== Chaetomium thermophilum CTHT_0054900 – 116 kDa u5 small nuclear ribonucleoprotein component-like protein ==

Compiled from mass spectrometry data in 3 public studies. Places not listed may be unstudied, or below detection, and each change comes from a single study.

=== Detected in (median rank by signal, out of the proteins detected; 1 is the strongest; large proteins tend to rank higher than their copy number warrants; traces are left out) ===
cultured cells; #700 of 5000 (1 study)
mycelium; #1600 of 3700 (1 study)

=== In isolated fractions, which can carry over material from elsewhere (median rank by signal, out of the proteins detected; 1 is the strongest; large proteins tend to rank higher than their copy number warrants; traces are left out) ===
cultured cells, high-molecular-weight SEC fractions; #600 of 3000 (1 study)